## TG 16:1_18:1_24:1

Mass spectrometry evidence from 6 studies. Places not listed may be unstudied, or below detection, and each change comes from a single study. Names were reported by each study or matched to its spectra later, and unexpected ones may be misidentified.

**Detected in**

Angus cells (Canis lupus familiaris): 1 study
C2 cells (Canis lupus familiaris): 1 study
CML6M cells (Canis lupus familiaris): 1 study
CMT12 cells (Canis lupus familiaris): 1 study
CMT27 cells (Canis lupus familiaris): 1 study
D17 cells (Canis lupus familiaris): 1 study
Gracie cells (Canis lupus familiaris): 1 study
Jones cells (Canis lupus familiaris): 1 study
Moresco cells (Canis lupus familiaris): 1 study
OSA8 cells (Canis lupus familiaris): 1 study
Tyler1 cells (Canis lupus familiaris): 1 study
Yamane cells (Canis lupus familiaris): 1 study
head (Drosophila melanogaster): 1 study
dedifferentiated liposarcoma cells (Homo sapiens): 1 study
adipocyte spheroids (Homo sapiens): 1 study
ear skin (Mus musculus): 1 study
liver (Mus musculus): 1 study

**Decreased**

pansteatitis-affected vs healthy, in males [plasma of wild male Mozambique tilapia]: 1.7-fold (n=13)
Fads2 knockout vs wild type [liver of 8-10 week old male C57BL/6J mice]: 2.3-fold (n=3)